== Sus scrofa PTGDS – Prostaglandin-H2 D-isomerase ==

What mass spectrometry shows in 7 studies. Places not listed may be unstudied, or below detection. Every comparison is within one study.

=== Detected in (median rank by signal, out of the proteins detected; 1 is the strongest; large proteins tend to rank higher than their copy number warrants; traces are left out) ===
- cerebrospinal fluid	no. 4 of 740 (1 study)
- blood plasma	no. 370 of 1000 (1 study)
- cerebral cortex	no. 850 of 4600 (1 study)
- retina	no. 400 of 630 (2 studies, 370 to 430)
- caudate nucleus	no. 1200 of 5100 (1 study)
- skeletal muscle	no. 1200 of 2100 (1 study)
- anterior pituitary cells	no. 4300 of 6400 (1 study)

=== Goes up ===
- skeletal muscle (tibialis cranialis) of 3.5-month-old pigs; Duchenne muscular dystrophy model (DMD exon 52 deletion) vs wild type: quantified only in DMD (n=3)